Pseudomonas putida PP_0019 (Uncharacterized protein)

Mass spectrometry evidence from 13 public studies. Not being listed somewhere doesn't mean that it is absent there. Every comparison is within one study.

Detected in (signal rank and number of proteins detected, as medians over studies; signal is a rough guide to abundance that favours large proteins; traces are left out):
cultured cells — #1200 of 2100 (12 studies, middle half 1100 to 1300)

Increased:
Pseudomonas putida KT2440 engineered strain 2595 | 48 h vs 8 h in deepwell plates | 1.6-fold (n=3)
Pseudomonas putida KT2440 engineered strain 2595 | 48 h vs 8 h in tubes | 1.7-fold (n=3)

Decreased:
Pseudomonas putida KT2440 engineered strain 2595 | 24 h vs 8 h in deepwell plates | 1.6-fold (n=3)
Pseudomonas putida KT2440 CRISPRi strains engineered for isoprenol production | CRISPRi PP_0368+PP_0751+PP_0813 vs control strain | 2.1-fold (n=3)
Pseudomonas putida KT2440 CRISPRi strains engineered for isoprenol production | CRISPRi PP_0368+PP_0812+PP_0813+PP_0815 vs control strain | 2.5-fold (n=3)
Pseudomonas putida KT2440 CRISPRi strains engineered for isoprenol production | CRISPRi PP_0368+PP_0812+PP_0815+PP_2136 vs control strain | 1.9-fold (n=3)
Pseudomonas putida KT2440 CRISPRi strains engineered for isoprenol production | CRISPRi PP_0812+PP_0813+PP_0814 vs control strain | 2.5-fold (n=3)
Pseudomonas putida KT2440 CRISPRi strains engineered for isoprenol production | CRISPRi PP_0812+PP_0813+PP_4189 vs control strain | 1.9-fold (n=3)

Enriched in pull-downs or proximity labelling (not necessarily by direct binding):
Pseudomonas putida KT2440 cells labeled in situ and enriched on streptavidin | PQQ2 probe vs native PQQ | 2.1-fold (n=4)